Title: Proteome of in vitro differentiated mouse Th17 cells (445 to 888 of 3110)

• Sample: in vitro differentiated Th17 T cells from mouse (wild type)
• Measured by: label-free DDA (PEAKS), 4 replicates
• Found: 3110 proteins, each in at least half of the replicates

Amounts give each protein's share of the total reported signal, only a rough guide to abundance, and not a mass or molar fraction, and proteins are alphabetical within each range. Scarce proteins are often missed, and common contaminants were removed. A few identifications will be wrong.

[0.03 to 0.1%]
• Acot7
• Ahsa1
• Aldh18a1
• Arf2
• Arhgef1
• Arpc3
• Atp5mf
• Atp5pb
• Cdc37
• Chd4
• Ckb
• Copb1
• Cse1l
• Dcps
• Ddb1
• Ddost
• Ddx1
• Eif2s2
• Eif4g1
• Eif6
• Erh
• Etfb
• Farsa
• Farsb
• Flnb
• G3bp1
• Gcn1
• Hadha
• Hars1
• Hcls1
• Hdlbp
• Hint1
• Hnrnpa0
• Hnrnph1
• Hnrnpul2
• Hsph1
• Ilf2
• Immt
• Itgb2
• Lbr
• Lrrc59
• Macroh2a2
• Mcm4
• Me2
• Mtco2
• Myl6
• Nampt
• Nop2
• Npepps
• Paics
• Pdhb
• Pgam2
• Pnp
• Prdx3
• Prpf19
• Prph
• Psmb2
• Psmb6
• Ptpn1
• Puf60
• Qars1
• Rab11a
• Rbm39
• Rpl10l
• Rpl18a
• Rpl28
• Rpl30
• Rplp1
• Sarnp
• Sdha
• Septin9
• Sf1
• Sf3a1
• Snrpa1
• Snrpb
• Snu13
• Sptan1
• Sptbn1
• Stmn1
• Tmpo
• Top1
• Tpm2
• Tpr
• Trmt6
• Uqcrc1
• Usp5

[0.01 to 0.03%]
• Abce1
• Abcf1
• Acaa1a
• Acaa2
• Acadl
• Acat2
• Acp1
• Acsl4
• Actl6a
• Actr3b
• Adh5
• Adprh
• Adss2
• Aifm1
• Aimp1
• Aimp2
• Akr1a1
• Aldh9a1
• Anp32c
• Anp32e
• Anxa11
• Anxa7
• Ap1b1
• Ap2a2
• Ap2b1
• Apex1
• Api5
• Apobec3
• Arcn1
• Arf6
• Arhgap1
• Arl6ip5
• Asns
• Atp1a2
• Atp2a2
• Atp5f1c
• Atp5f1d
• Atp5me
• Atp6v1a
• B2m
• Bax
• Bdh1
• Blmh
• Bsg
• Bub3
• Bzw1
• C1qbp
• Caprin1
• Capza2
• Cd47
• Cd5
• Cdc5l
• Cdv3
• Chmp4b
• Cmpk1
• Cnot1
• Copb2
• Copg1
• Cops4
• Coro1c
• Cox5a
• Cox6c
• Csk
• Csnk2a1
• Cstb
• Ctps1
• Cyb5a
• Cyb5b
• Cyb5r3
• Cyc1
• Cyfip2
• Dbnl
• Dctn2
• Ddx17
• Ddx18
• Ddx19a
• Ddx39a
• Ddx3x
• Ddx46
• Ddx6
• Dek
• Dhfr
• Dis3
• Dlat
• Dld
• Dlst
• Dnaja2
• Dnm1l
• Dnm2
• Dnmt1
• Dock2
• Dpp3
• Ecpas
• Eif2a
• Eif2s3x
• Eif3d
• Eif3f
• Eif3g
• Eif3h
• Eif3i
• Eif3j2
• Eif3m
• Eif4b
• Eif4e
• Eif4g2
• Eif5b
• Elmo1
• Emb
• Erp29
• Esd
• Ewsr1
• Ezr
• Fam162a
• Fau
• Fkbp3
• Flii
• Fmnl1
• G6pdx
• Gbp2
• Gdi1
• Gfpt1
• Glipr2
• Glod4
• Glrx3
• Gmfg
• Gnai2
• Gnb2
• Gnb4
• Gpd2
• Gpx1
• Grb2
• Grhpr
• Gspt1
• Gstp2
• Gstt2
• H2-D1
• H2-L
• Hadhb
• Hcfc1
• Hdac1
• Hp1bp3
• Hsd17b12
• Hsd17b4
• Hspa14
• Ide
• Idh2
• Idi1
• Ilf3
• Impa1
• Ipo7
• Irf4
• Itgal
• Kcnab2
• Khdrbs1
• Kif5b
• Lap3
• Larp1
• Lck
• Lig1
• Lnpep
• Lrpprc
• Lrrc47
• Lsp1
• Lta4h
• Lypla2
• Magoh
• Magohb
• Map4
• Mapre1
• Mat2a
• Mbnl1
• Mogs
• Mre11
• Mrpl12
• Mta2
• Mtap
• Mtch2
• Mthfd2
• Mtrex
• Mvp
• Myl9
• Naa15
• Nans
• Napa
• Nasp
• Nat10
• Ndrg1
• Ndufs1
• Nfkb1
• Nfkb2
• Nolc1
• Npc2
• Npm3
• Nsf
• Nsfl1c
• Nt5c
• Nudc
• Nudt21
• Nudt5
• Numa1
• Nup155
• Nup210
• Nup54
• Nup93
• Nutf2
• Ogdh
• Ola1
• Ostf1
• Otub1
• Oxct1
• Pabpn1
• Pak3
• Parp1
• Pdap1
• Pdcd11
• Pdha1
• Pdlim1
• Pgls
• Plaa
• Plec
• Pls1
• Pml
• Ppm1g
• Ppme1
• Ppp1r7
• Ppp2cb
• Ppp2r2a
• Prkcsh
• Prmt1
• Prpf31
• Prpf40a
• Psip1
• Psmb7
• Psmd4
• Psmd5
• Psmd6
• Psmd7
• Psmd8
• Psme3
• Pspc1
• Ptbp3
• Pycard
• Pycr2
• Pygb
• Rab1a
• Rab2a
• Rac1
• Rae1
• Raly
• Ranbp2
• Rangap1
• Raver1
• Rbbp4
• Rbbp7
• Rbm14
• Rbm25
• Rbpj
• Rhog
• Riox2
• Rpa1
• Rpl32
• Rpl36
• Rpl37a
• Rps23
• Rrm1
• Rrp12
• RTRAF
• S100a10
• Sae1
• Sash3
• Satb2
• Scp2
• Sdhb
• Sec31a
• Sec61g
• Septin1
• Septin11
• Septin2
• Septin6
• Septin7
• Sf3a3
• Sfxn1
• Sh3bgrl3
• Sh3kbp1
• Shmt1
• Slc25a11
• Slc25a12
• Slc2a3
• Slc3a2
• Smarca1
• Smc1a
• Smc2
• Smc4
• Smchd1
• Snrnp40
• Snrnp70
• Snrpa
• Snrpd1
• Snw1
• Sod2
• Spcs2
• Spr
• Srrm1
• Srrt
• Ssr1
• Sting1
• Stoml2
• Strap
• Stt3a
• Sucla2
• Sugt1
• Surf4
• Tagln3
• Taldo1
• Tapbp
• Tars1
• Tbl3
• Tcerg1
• Tcof1
• Thop1
• Thrap3
• Thy1
• Timm13
• Tmed10
• Tmod3
• Tomm34
• Tomm40
• Top2a
• Top2b
• Tpm4
• Tra2b
• Trap1
• Tuba4a
• Tubb4b
• Tubb6
• Twf2
• Txnrd1
• U2af1
• Uba2
• Ubap2l
• Ube2i
• Ube2k
• Ube2m
• Uchl5
• Uggt1
• Umps
• Upf1
• Usp14
• Vapa
• Vasp
• Vps35
• Wars1
• Wdr12
• Yars1
• Ywhab
• Ywhag
• Ywhaq
• Zap70